**Subcellular locations of proteins in human CFBE41o- bronchial epithelial cells expressing F508del-CFTR after lumacaftor treatment [1-403 of 2421]**

CFBE41o- bronchial epithelial cells overexpressing the misfolding F508del variant of the CFTR chloride channel were treated for 24 hours with 1 µM lumacaftor (VX-809). Lumacaftor is a corrector drug that stabilizes CFTR folding so that more of the channel escapes quality control and reaches the plasma membrane. The cells were fractionated by differential ultracentrifugation, the fractions were profiled with isobaric-tag proteomics, and a classifier trained on organelle markers assigned each protein to a compartment.

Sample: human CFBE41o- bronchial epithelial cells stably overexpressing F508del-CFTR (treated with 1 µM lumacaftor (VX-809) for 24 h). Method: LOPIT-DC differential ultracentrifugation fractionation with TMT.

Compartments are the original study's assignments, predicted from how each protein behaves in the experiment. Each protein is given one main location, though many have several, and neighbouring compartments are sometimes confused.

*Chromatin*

| symbol | description | note |
| --- | --- | --- |
| ADNP | Activity-dependent neuroprotector homeobox protein |  |
| AHCTF1 | Protein ELYS |  |
| ALDH7A1 | Alpha-aminoadipic semialdehyde dehydrogenase |  |
| AMOTL1 | Angiomotin-like protein 1 | UniProt gives cell junction and tight junction |
| ANK3 | Ankyrin-3 | UniProt gives cytoplasm and cytoskeleton |
| ANXA9 | Annexin A9 |  |
| AP2A1 | AP-2 complex subunit alpha-1 | UniProt gives cell membrane and membrane |
| AP2A2 | AP-2 complex subunit alpha-2 | UniProt gives cell membrane and membrane |
| AP2B1 | AP complex subunit beta |  |
| AP2M1 | AP-2 complex subunit mu | UniProt gives cell membrane and membrane |
| AP2S1 | AP complex subunit sigma |  |
| ARID1A | AT-rich interactive domain-containing protein 1A |  |
| ASH2L | Set1/Ash2 histone methyltransferase complex subunit ASH2 |  |
| ATAD2 | ATPase family AAA domain-containing protein 2 |  |
| BAZ1B | Tyrosine-protein kinase BAZ1B |  |
| BRD3 | Bromodomain-containing protein 3 |  |
| CAVIN1 | Caveolae-associated protein 1 |  |
| CAVIN3 | Caveolae-associated protein 3 | UniProt gives cytoplasm and membrane |
| CGN | Cingulin | UniProt gives cell junction and tight junction |
| CHD4 | Chromodomain-helicase-DNA-binding protein 4 |  |
| CORO1C | Coronin-1C | UniProt gives cell membrane and cell projection |
| CRIP2 | Cysteine-rich protein 2 |  |
| CSRP2 | Cysteine and glycine-rich protein 2 |  |
| DBN1 | Drebrin | UniProt gives cytoplasm and cell projection |
| DEK | Protein DEK |  |
| DHX30 | ATP-dependent RNA helicase DHX30 | UniProt gives cytoplasm and mitochondrion |
| DIDO1 | Death-inducer obliterator 1 |  |
| DMAP1 | DNA methyltransferase 1-associated protein 1 |  |
| DNMT1 | DNA (cytosine-5)-methyltransferase 1 |  |
| DNTTIP1 | Deoxynucleotidyltransferase terminal-interacting protein 1 |  |
| DPF2 | Double PHD fingers 2 |  |
| ECHDC1 | Ethylmalonyl-CoA decarboxylase | UniProt gives cytoplasm and cytosol |
| EEF1B2 | Elongation factor 1-beta |  |
| EEF1D | Elongation factor 1-delta |  |
| EEF1G | Elongation factor 1-gamma |  |
| ERCC6L | DNA excision repair protein ERCC-6-like |  |
| EXOC1 | Exocyst complex component 1 | UniProt gives midbody and midbody ring |
| EXOC2 | Exocyst complex component 2 | UniProt gives midbody and midbody ring |
| EXOC3 | Exocyst complex component 3 | UniProt gives cytoplasm and perinuclear region |
| FAHD2A | Oxaloacetate tautomerase FAHD2A, mitochondrial | UniProt gives mitochondrion |
| FLNA | Filamin-A | UniProt gives cytoplasm and cell cortex |
| GATAD2A | Transcriptional repressor p66-alpha |  |
| GATAD2B | Transcriptional repressor p66-beta |  |
| GRHL2 | Grainyhead-like protein 2 homolog |  |
| GTF2I | General transcription factor II-I |  |
| GULP1 | PTB domain-containing engulfment adapter protein 1 | UniProt gives cytoplasm |
| H1-0 | Histone H1.0 |  |
| H1-4 | Histone H1.4 |  |
| H1-5 | Histone H1.5 |  |
| H2AC20 | Histone H2A type 2-C |  |
| H2AZ2 | Histone H2A.V |  |
| H2BC18 | Histone H2B type 2-F |  |
| H2BC21 | Histone H2B type 2-E |  |
| H3-3A | Histone H3.3 |  |
| H4C1 | Histone H4 |  |
| HDAC1 | Histone deacetylase 1 |  |
| HMGA1 | High mobility group protein HMG-I/HMG-Y |  |
| HMGB1 | High mobility group protein B1 |  |
| HMGB2 | High mobility group protein B2 |  |
| HMGB3 | High mobility group protein B3 |  |
| HMGN1 | Non-histone chromosomal protein HMG-14 |  |
| HP1BP3 | Heterochromatin protein 1-binding protein 3 |  |
| INA | Alpha-internexin |  |
| ITSN1 | Intersectin-1 |  |
| KANK2 | KN motif and ankyrin repeat domain-containing protein 2 | UniProt gives cytoplasm and mitochondrion |
| KIF23 | Kinesin-like protein KIF23 |  |
| KIF4A | Chromosome-associated kinesin KIF4A |  |
| KRT18 | Keratin, type I cytoskeletal 18 |  |
| KRT19 | Keratin, type I cytoskeletal 19 |  |
| KRT8 | Keratin, type II cytoskeletal 8 |  |
| LIMA1 | LIM domain and actin-binding protein 1 | UniProt gives cytoplasm and cell junction |
| LMNA | Prelamin-A/C |  |
| LMNB1 | Lamin-B1 |  |
| LMNB2 | Lamin-B2 |  |
| LMO7 | LIM domain only protein 7 |  |
| MACROH2A1 | Core histone macro-H2A.1 |  |
| MKI67 | Proliferation marker protein Ki-67 |  |
| MSH2 | DNA mismatch repair protein Msh2 |  |
| MSH6 | DNA mismatch repair protein Msh6 |  |
| MTA1 | Metastasis associated 1 |  |
| MTA2 | Metastasis-associated protein MTA2 |  |
| NACC1 | Nucleus accumbens-associated protein 1 |  |
| NUP107 | Nuclear pore complex protein Nup107 |  |
| NUP155 | Nuclear pore complex protein Nup155 |  |
| NUP35 | Nucleoporin NUP35 |  |
| PALM2AKAP2 | PALM2-AKAP2 fusion protein | UniProt gives apical cell membrane |
| PARP1 | Poly [ADP-ribose] polymerase 1 |  |
| PDS5B | Sister chromatid cohesion protein PDS5 homolog B |  |
| PKP2 | Plakophilin-2 |  |
| PLEKHA6 | Pleckstrin homology domain containing A6 |  |
| PNKP | Bifunctional polynucleotide phosphatase/kinase |  |
| POGZ | Pogo transposable element with ZNF domain |  |
| PPL | Periplakin |  |
| PSIP1 | PC4 and SFRS1-interacting protein |  |
| QSER1 | Glutamine and serine-rich protein 1 |  |
| RACGAP1 | Rac GTPase-activating protein 1 |  |
| RAD21 | Double-strand-break repair protein rad21 homolog |  |
| RANBP2 | E3 SUMO-protein ligase RanBP2 |  |
| RANBP6 | Ran-binding protein 6 |  |
| RCC1 | Regulator of chromosome condensation |  |
| RFC1 | Replication factor C subunit 1 |  |
| RIF1 | Telomere-associated protein RIF1 |  |
| SIN3A | Paired amphipathic helix protein Sin3a |  |
| SMARCA4 | SWI/SNF-related matrix-associated actin-dependent regulator of chromatin subfamily A member 4 |  |
| SMARCA5 | SWI/SNF-related matrix-associated actin-dependent regulator of chromatin subfamily A member 5 |  |
| SMARCC1 | SWI/SNF complex subunit SMARCC1 |  |
| SMARCC2 | SWI/SNF complex subunit SMARCC2 |  |
| SMARCD2 | SWI/SNF-related matrix-associated actin-dependent regulator of chromatin subfamily D member 2 |  |
| SMARCE1 | SWI/SNF-related matrix-associated actin-dependent regulator of chromatin subfamily E member 1 |  |
| SMC1A | Structural maintenance of chromosomes protein 1A |  |
| SMC3 | Structural maintenance of chromosomes protein 3 |  |
| SMCHD1 | Structural maintenance of chromosomes flexible hinge domain-containing protein 1 |  |
| SPTAN1 | Spectrin alpha chain, non-erythrocytic 1 | UniProt gives cytoplasm and cytoskeleton |
| SPTBN1 | Spectrin beta chain, non-erythrocytic 1 | UniProt gives cytoplasm and cytoskeleton |
| SPTBN2 | Spectrin beta chain, non-erythrocytic 2 | UniProt gives cytoplasm and cytoskeleton |
| STAG2 | Cohesin subunit SA-2 |  |
| SUZ12 | Polycomb protein SUZ12 |  |
| TOP1 | DNA topoisomerase 1 |  |
| TOP2A | DNA topoisomerase 2-alpha |  |
| TOP2B | DNA topoisomerase 2-beta |  |
| TRRAP | Transformation/transcription domain associated protein |  |
| UBP1 | Upstream-binding protein 1 |  |
| UBTF | Nucleolar transcription factor 1 |  |
| UHRF1 | E3 ubiquitin-protein ligase UHRF1 |  |
| WDHD1 | WD repeat and HMG-box DNA-binding protein 1 |  |
| YY1 | YY1 transcription factor |  |
| ZNF512B | Zinc finger protein 512B |  |
| ZNF638 | Zinc finger protein 638 |  |

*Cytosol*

| gene | name | note |
| --- | --- | --- |
| AACS | Acetoacetyl-CoA synthetase |  |
| AAMDC | Mth938 domain-containing protein |  |
| AAMP | Angio-associated migratory cell protein |  |
| AARS1 | Alanine--tRNA ligase, cytoplasmic |  |
| AARSD1 | Alanyl-tRNA editing protein Aarsd1 |  |
| AASDHPPT | L-aminoadipate-semialdehyde dehydrogenase-phosphopantetheinyl transferase |  |
| ACBD3 | Golgi resident protein GCP60 | UniProt gives Golgi and mitochondrion |
| ACBD6 | Acyl-CoA-binding domain-containing protein 6 |  |
| ACO1 | Cytoplasmic aconitate hydratase |  |
| ACOT7 | Cytosolic acyl coenzyme A thioester hydrolase |  |
| ACP1 | Low molecular weight phosphotyrosine protein phosphatase |  |
| ADH5 | Alcohol dehydrogenase class-3 |  |
| ADI1 | Acireductone dioxygenase |  |
| ADK | Adenosine kinase |  |
| ADSS2 | Adenylosuccinate synthetase isozyme 2 |  |
| AHCY | Adenosylhomocysteinase |  |
| AHSA1 | Activator of 90 kDa heat shock protein ATPase homolog 1 |  |
| AIP | AH receptor-interacting protein |  |
| AK1 | Adenylate kinase isoenzyme 1 |  |
| AKAP12 | A-kinase anchor protein 12 |  |
| AKR1A1 | Aldo-keto reductase family 1 member A1 |  |
| AKR7A2 | Aflatoxin B1 aldehyde reductase member 2 |  |
| AKT1 | RAC-alpha serine/threonine-protein kinase |  |
| AKT1S1 | Proline-rich AKT1 substrate 1 |  |
| AKT2 | RAC-beta serine/threonine-protein kinase |  |
| ALDH1A3 | Retinaldehyde dehydrogenase 3 |  |
| ANKMY2 | Ankyrin repeat and MYND domain-containing protein 2 | UniProt gives cell projection and cilium |
| ANP32A | Acidic leucine-rich nuclear phosphoprotein 32 family member A |  |
| ANP32B | Acidic leucine-rich nuclear phosphoprotein 32 family member B |  |
| ANP32E | Acidic leucine-rich nuclear phosphoprotein 32 family member E |  |
| ANXA1 | Annexin A1 |  |
| ANXA3 | Annexin A3 |  |
| ANXA4 | Annexin A4 | UniProt gives zymogen granule membrane |
| ANXA5 | Annexin A5 |  |
| ANXA6 | Annexin A6 |  |
| ANXA7 | Annexin A7 |  |
| ANXA8L1 | Annexin A8-like protein 1 |  |
| APBB1 | Amyloid beta precursor protein binding family B member 1 |  |
| APEH | Acylamino-acid-releasing enzyme |  |
| APPL1 | DCC-interacting protein 13-alpha |  |
| APRT | Adenine phosphoribosyltransferase |  |
| ARHGAP1 | Rho GTPase-activating protein 1 |  |
| ARHGDIA | Rho GDP-dissociation inhibitor 1 |  |
| ARHGDIB | Rho GDP-dissociation inhibitor 2 |  |
| ARIH2 | E3 ubiquitin-protein ligase ARIH2 |  |
| ARK2N | Protein ARK2N | UniProt gives nucleus |
| ARL3 | ADP-ribosylation factor-like protein 3 |  |
| ARMC6 | Armadillo repeat-containing protein 6 |  |
| ARMC9 | LisH domain-containing protein ARMC9 |  |
| ASL | Argininosuccinate lyase |  |
| ASNS | Asparagine synthetase [glutamine-hydrolyzing] |  |
| ATG3 | Ubiquitin-like-conjugating enzyme ATG3 |  |
| ATG4B | Cysteine protease ATG4B |  |
| ATG7 | Ubiquitin-like modifier-activating enzyme ATG7 |  |
| ATIC | Bifunctional purine biosynthesis protein ATIC |  |
| ATOX1 | Copper transport protein ATOX1 |  |
| ATXN10 | Ataxin-10 |  |
| ATXN3 | ubiquitinyl hydrolase 1 |  |
| BABAM1 | BRISC and BRCA1-A complex member 1 |  |
| BCAT1 | Branched-chain-amino-acid aminotransferase, cytosolic |  |
| BCCIP | BRCA2 and CDKN1A-interacting protein |  |
| BID | BH3-interacting domain death agonist |  |
| BLMH | Bleomycin hydrolase |  |
| BLVRB | Flavin reductase (NADPH) |  |
| BOLA2 | BolA-like protein 2 |  |
| BRAT1 | Integrator complex assembly factor BRAT1 |  |
| BROX | BRO1 domain-containing protein BROX | UniProt gives nucleus |
| C5orf22 | UPF0489 protein C5orf22 |  |
| CA2 | Carbonic anhydrase 2 |  |
| CALB2 | Calretinin | UniProt gives synapse and cell projection |
| CAP1 | Adenylyl cyclase-associated protein 1 | UniProt gives cell membrane |
| CAPG | Macrophage-capping protein |  |
| CAPN1 | Calpain-1 catalytic subunit |  |
| CAPN2 | Calpain-2 catalytic subunit |  |
| CAPNS1 | Calpain small subunit 1 |  |
| CARM1 | Histone-arginine methyltransferase CARM1 |  |
| CARS1 | Cysteine--tRNA ligase, cytoplasmic |  |
| CASP3 | Caspase-3 |  |
| CASP6 | Caspase-6 |  |
| CASP8 | Caspase-8 |  |
| CASTOR2 | Cytosolic arginine sensor for mTORC1 subunit 2 |  |
| CBFB | Core-binding factor subunit beta | UniProt gives nucleus |
| CBR1 | Carbonyl reductase [NADPH] 1 |  |
| CBX1 | Chromobox 1 |  |
| CBX3 | Chromobox protein homolog 3 | UniProt gives nucleus |
| CCS | Copper chaperone for superoxide dismutase |  |
| CDC37 | Hsp90 co-chaperone Cdc37 |  |
| CDK4 | Cyclin-dependent kinase 4 |  |
| CDK6 | Cyclin-dependent kinase 6 |  |
| CDKN2A | Cyclin-dependent kinase inhibitor 2A |  |
| CERT1 | Ceramide transfer protein |  |
| CFDP1 | Craniofacial development protein 1 | UniProt gives chromosome and centromere |
| CHAC2 | Glutathione-specific gamma-glutamylcyclotransferase 2 |  |
| CHM | Rab proteins geranylgeranyltransferase component A 1 |  |
| CHMP5 | Charged multivesicular body protein 5 |  |
| CHMP7 | Charged multivesicular body protein 7 |  |
| CHORDC1 | Cysteine and histidine-rich domain-containing protein 1 |  |
| CIAPIN1 | Cytokine induced apoptosis inhibitor 1 |  |
| CKB | Creatine kinase B-type |  |
| CLIC1 | Chloride intracellular channel protein 1 |  |
| CLIC3 | Chloride intracellular channel protein 3 |  |
| CLNS1A | Methylosome subunit pICln |  |
| CMPK1 | UMP-CMP kinase |  |
| CNDP2 | Cytosolic non-specific dipeptidase |  |
| COPS7B | COP9 signalosome complex subunit 7b |  |
| COPS8 | COP9 signalosome complex subunit 8 |  |
| COPZ1 | Coatomer subunit zeta-1 |  |
| CPNE2 | Copine-2 |  |
| CPNE3 | Copine-3 |  |
| CPPED1 | Serine/threonine-protein phosphatase CPPED1 |  |
| CRABP2 | Cellular retinoic acid-binding protein 2 |  |
| CRK | Adapter molecule crk |  |
| CRLF3 | Cytokine receptor-like factor 3 |  |
| CRYBG3 | Very large A-kinase anchor protein |  |
| CSE1L | Exportin-2 |  |
| CTPS1 | CTP synthase 1 |  |
| CUTA | Protein CutA |  |
| CZIB | CXXC motif containing zinc binding protein |  |
| DCK | Deoxycytidine kinase | UniProt gives nucleus |
| DCPS | m7GpppX diphosphatase |  |
| DCTD | Deoxycytidylate deaminase |  |
| DCTPP1 | dCTP pyrophosphatase 1 |  |
| DDA1 | DET1- and DDB1-associated protein 1 |  |
| DDB1 | DNA damage-binding protein 1 |  |
| DDI2 | Protein DDI1 homolog 2 |  |
| DFFA | DNA fragmentation factor subunit alpha |  |
| DHFR | Dihydrofolate reductase |  |
| DHPS | Deoxyhypusine synthase |  |
| DLGAP4 | Disks large-associated protein 4 | UniProt gives membrane |
| DOHH | Deoxyhypusine hydroxylase |  |
| DPYSL2 | Dihydropyrimidinase-related protein 2 |  |
| DTD1 | D-aminoacyl-tRNA deacylase 1 |  |
| DUS3L | tRNA-dihydrouridine(47) synthase [NAD(P)(+)]-like |  |
| DUSP3 | Dual specificity protein phosphatase 3 |  |
| DUT | Deoxyuridine 5'-triphosphate nucleotidohydrolase, mitochondrial | UniProt gives nucleus and mitochondrion |
| ENO1 | Alpha-enolase |  |
| ENO2 | Gamma-enolase |  |
| ENOPH1 | Enolase-phosphatase E1 |  |
| EPPK1 | Epiplakin |  |
| ESD | S-formylglutathione hydrolase |  |
| FAF1 | FAS-associated factor 1 | UniProt gives nucleus |
| FAM114A1 | Protein NOXP20 |  |
| FASN | Fatty acid synthase |  |
| FBLIM1 | Filamin binding LIM protein 1 |  |
| FBXO22 | F-box only protein 22 |  |
| FKBP4 | Peptidyl-prolyl cis-trans isomerase FKBP4 |  |
| FKBP5 | Peptidyl-prolyl cis-trans isomerase FKBP5 |  |
| FNTA | Protein farnesyltransferase/geranylgeranyltransferase type-1 subunit alpha |  |
| FTO | Alpha-ketoglutarate-dependent dioxygenase FTO |  |
| G6PD | Glucose-6-phosphate 1-dehydrogenase |  |
| GALE | UDP-glucose 4-epimerase |  |
| GALK1 | Galactokinase |  |
| GALT | Galactose-1-phosphate uridylyltransferase |  |
| GARS1 | Glycine--tRNA ligase |  |
| GART | Trifunctional purine biosynthetic protein adenosine-3 |  |
| GBE1 | 1,4-alpha-glucan-branching enzyme |  |
| GCLC | Glutamate--cysteine ligase catalytic subunit |  |
| GCLM | Glutamate--cysteine ligase regulatory subunit |  |
| GDI1 | Rab GDP dissociation inhibitor alpha |  |
| GDI2 | Rab GDP dissociation inhibitor beta |  |
| GFUS | GDP-L-fucose synthase |  |
| GGCT | Gamma-glutamylcyclotransferase |  |
| GINS1 | DNA replication complex GINS protein PSF1 | UniProt gives nucleus and chromosome |
| GINS2 | DNA replication complex GINS protein PSF2 | UniProt gives nucleus and chromosome |
| GINS3 | DNA replication complex GINS protein PSF3 | UniProt gives nucleus and chromosome |
| GINS4 | DNA replication complex GINS protein SLD5 |  |
| GLMN | Glomulin |  |
| GLO1 | Lactoylglutathione lyase |  |
| GLOD4 | Glyoxalase domain-containing protein 4 | UniProt gives mitochondrion |
| GLRX3 | Glutaredoxin-3 |  |
| GMDS | GDP-mannose 4,6 dehydratase |  |
| GMFB | Glia maturation factor beta |  |
| GMPS | GMP synthase [glutamine-hydrolyzing] |  |
| GNE | Bifunctional UDP-N-acetylglucosamine 2-epimerase/N-acetylmannosamine kinase |  |
| GNPDA1 | Glucosamine-6-phosphate deaminase 1 |  |
| GOT1 | Aspartate aminotransferase, cytoplasmic |  |
| GPHN | Gephyrin |  |
| GPN1 | GPN-loop GTPase 1 |  |
| GSN | Gelsolin |  |
| GSR | Glutathione reductase, mitochondrial |  |
| GSS | Glutathione synthetase |  |
| GSTM3 | Glutathione S-transferase Mu 3 |  |
| GSTO1 | Glutathione S-transferase omega-1 |  |
| GTF2A1 | Transcription initiation factor IIA subunit 1 | UniProt gives nucleus |
| HARS1 | Histidine--tRNA ligase, cytoplasmic |  |
| HAT1 | Histone acetyltransferase type B catalytic subunit |  |
| HDGF | Hepatoma-derived growth factor |  |
| HECTD1 | E3 ubiquitin-protein ligase HECTD1 |  |
| HERC4 | Probable E3 ubiquitin-protein ligase HERC4 |  |
| HGH1 | Protein HGH1 homolog |  |
| HIF1AN | Hypoxia-inducible factor 1-alpha inhibitor |  |
| HIRIP3 | HIRA-interacting protein 3 | UniProt gives nucleus |
| HMBS | hydroxymethylbilane synthase |  |
| HMGCS1 | Hydroxymethylglutaryl-CoA synthase, cytoplasmic |  |
| HPCAL1 | Hippocalcin-like protein 1 | UniProt gives membrane |
| HPRT1 | Hypoxanthine-guanine phosphoribosyltransferase |  |
| HSP90AA1 | Heat shock protein HSP 90-alpha |  |
| HSP90AB1 | Heat shock protein HSP 90-beta |  |
| HSPA1B | Heat shock protein family A (Hsp70) member 1B |  |
| HSPA4 | Heat shock 70 kDa protein 4 |  |
| HSPA4L | Heat shock 70 kDa protein 4L |  |
| HSPA8 | Heat shock cognate 71 kDa protein |  |
| HSPB1 | Heat shock protein beta-1 |  |
| HSPBP1 | Hsp70-binding protein 1 |  |
| HSPH1 | Heat shock protein 105 kDa |  |
| HUWE1 | E3 ubiquitin-protein ligase HUWE1 |  |
| IAH1 | Isoamyl acetate-hydrolyzing esterase 1 homolog |  |
| IDE | Insulin-degrading enzyme |  |
| IDH1 | Isocitrate dehydrogenase [NADP] cytoplasmic |  |
| IDI1 | Isopentenyl-diphosphate Delta-isomerase 1 | UniProt gives peroxisome |
| IFIT3 | Interferon-induced protein with tetratricopeptide repeats 3 |  |
| IGBP1 | Immunoglobulin-binding protein 1 |  |
| ILRUN | Protein ILRUN |  |
| INPP1 | Inositol polyphosphate 1-phosphatase |  |
| IPO11 | Importin-11 |  |
| IPO4 | Importin-4 |  |
| IPO5 | Importin-5 |  |
| IPO7 | Importin-7 |  |
| IPO8 | Importin-8 |  |
| IPO9 | Importin-9 |  |
| IRGQ | Immunity-related GTPase family Q protein |  |
| ITPA | Inosine triphosphate pyrophosphatase |  |
| ITPKC | Inositol-trisphosphate 3-kinase C |  |
| JMJD6 | Bifunctional arginine demethylase and lysyl-hydroxylase JMJD6 |  |
| KIFBP | KIF-binding protein |  |
| KPNA3 | Importin subunit alpha-4 |  |
| KPNA4 | Importin subunit alpha-3 |  |
| KPNA6 | Importin subunit alpha-7 |  |
| KPNB1 | Importin subunit beta-1 |  |
| LCMT1 | Leucine carboxyl methyltransferase 1 |  |
| LDHA | L-lactate dehydrogenase A chain |  |
| LDHB | L-lactate dehydrogenase B chain |  |
| LEMD2 | LEM domain-containing protein 2 |  |
| LGALSL | Galectin-related protein |  |
| LRBA | Lipopolysaccharide-responsive and beige-like anchor protein | UniProt gives cell membrane and endoplasmic reticulum |
| LZIC | Protein LZIC |  |
| LZTFL1 | Leucine zipper transcription factor-like protein 1 |  |
| MAP2K2 | Dual specificity mitogen-activated protein kinase kinase 2 |  |
| MAPK14 | mitogen-activated protein kinase |  |
| MASTL | Serine/threonine-protein kinase greatwall |  |
| MAT2A | S-adenosylmethionine synthase isoform type-2 |  |
| MAT2B | Methionine adenosyltransferase 2 subunit beta |  |
| MB | Myoglobin |  |
| MCM2 | DNA replication licensing factor MCM2 | UniProt gives nucleus and chromosome |
| MCM6 | DNA replication licensing factor MCM6 | UniProt gives nucleus and chromosome |
| MCM7 | DNA replication licensing factor MCM7 | UniProt gives nucleus and chromosome |
| MCMBP | Mini-chromosome maintenance complex-binding protein | UniProt gives nucleus |
| MDH1 | Malate dehydrogenase, cytoplasmic |  |
| ME1 | NADP-dependent malic enzyme |  |
| MIF | Macrophage migration inhibitory factor |  |
| MLF2 | Myeloid leukemia factor 2 |  |
| MMS19 | MMS19 nucleotide excision repair protein homolog |  |
| MOCS3 | Adenylyltransferase and sulfurtransferase MOCS3 |  |
| MPI | Mannose-6-phosphate isomerase |  |
| MRI1 | Methylthioribose-1-phosphate isomerase |  |
| MSTO1 | Protein misato homolog 1 |  |
| MTAP | S-methyl-5'-thioadenosine phosphorylase |  |
| MTR | Methionine synthase |  |
| MVD | Diphosphomevalonate decarboxylase |  |
| MYG1 | MYG1 exonuclease | UniProt gives nucleus and nucleoplasm |
| NAE1 | NEDD8-activating enzyme E1 regulatory subunit | UniProt gives cell membrane |
| NANS | N-acetylneuraminate-9-phosphate synthase |  |
| NAP1L1 | Nucleosome assembly protein 1 like 1 |  |
| NAP1L4 | Nucleosome assembly protein 1-like 4 |  |
| NARS1 | Asparagine--tRNA ligase, cytoplasmic |  |
| NASP | Nuclear autoantigenic sperm protein |  |
| NCDN | Neurochondrin |  |
| NDOR1 | NADPH-dependent diflavin oxidoreductase 1 |  |
| NDRG3 | Protein NDRG3 |  |
| NEDD4 | E3 ubiquitin-protein ligase NEDD4 |  |
| NEDD8-MDP1 | Magnesium-dependent phosphatase 1 |  |
| NEK9 | Serine/threonine-protein kinase Nek9 |  |
| NHLRC2 | NHL repeat-containing protein 2 |  |
| NIF3L1 | NIF3-like protein 1 |  |
| NMI | N-myc-interactor |  |

Known markers land where expected: lysosomal hydrolases in the lysosome class, mitochondrial ribosome and heme-synthesis enzymes in mitochondria, and cohesin subunits with chromatin. Differential centrifugation resolves organelles only partly, so single assignments should be checked against other evidence. One example is uridine phosphorylase, which was placed with ribosomes.